# USV1, Nutrient and stress factor 1 in Saccharomyces cerevisiae

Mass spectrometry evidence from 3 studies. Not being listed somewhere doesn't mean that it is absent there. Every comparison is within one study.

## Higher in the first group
- Saccharomyces cerevisiae BY4741 cells | 2 h glycerol at 37°C vs glucose, wild type | quantified only in WT glycerol (n=4)

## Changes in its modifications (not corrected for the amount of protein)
- S177 phosphorylation (Q12132): Saccharomyces cerevisiae cells grown in synthetic dextrose complete medium | rapamycin for 1 h vs untreated, in npr1 deletion cells | 3.2x higher (n=3)
- S177 phosphorylation (Q12132): Saccharomyces cerevisiae wild-type cells grown in synthetic dextrose complete medium | nitrogen starvation vs exponential growth, wild type | 1.6x higher (n=6)
- S385 phosphorylation (Q12132): Saccharomyces cerevisiae cells grown in synthetic dextrose complete medium | rapamycin for 1 h vs untreated, in npr1 deletion cells | 2.6x higher (n=3)
- T29 phosphorylation (Q12132): Saccharomyces cerevisiae cells grown in synthetic dextrose complete medium | rapamycin for 1 h vs untreated, in npr1 deletion cells | 3.1x higher (n=3)